**Nitrogen- and sulfur-containing compatible solutes and amino acids in the sea-ice diatom Navicula cf. perminuta**

The Antarctic sea-ice diatom Navicula cf. perminuta was grown axenically at -1 °C in artificial seawater of salinity 31 and harvested during exponential growth. A targeted HILIC LC-MS panel, run in positive ion mode, quantified intracellular betaines, DMSP and free amino acids. Many of these molecules act as compatible solutes, which balance cell volume against the salty, cold brine channels of sea ice.

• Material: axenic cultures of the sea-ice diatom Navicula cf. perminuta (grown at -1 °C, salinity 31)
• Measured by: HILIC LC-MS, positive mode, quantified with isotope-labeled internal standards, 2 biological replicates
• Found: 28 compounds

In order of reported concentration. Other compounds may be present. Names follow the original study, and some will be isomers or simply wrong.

Rank	Name
1	Homarine
2	Proline
3	Glutamic acid
4	Dimethylsulfoniopropionate
5	Aspartic acid
6	Arginine
7	Glutamine
8	Alanine
9	Choline
10	Ornithine
11	Betaine
12	Homoserine
13	Threonine
14	Lysine
15	Serine
16	Asparagine
17	Glucosylglycerol
18	Methionine
19	S-Adenosylmethionine
20	Glycine
21	Histidine
22	Carnitine
23	Sarcosine
24	trans-4-Hydroxyproline
25	N6-Acetyllysine
26	S-Adenosylhomocysteine
27	Ectoine
28	Stachydrine

Homarine and proline lead the list, with glutamate third and DMSP fourth, so both a betaine and an amino-acid osmolyte are among the main components.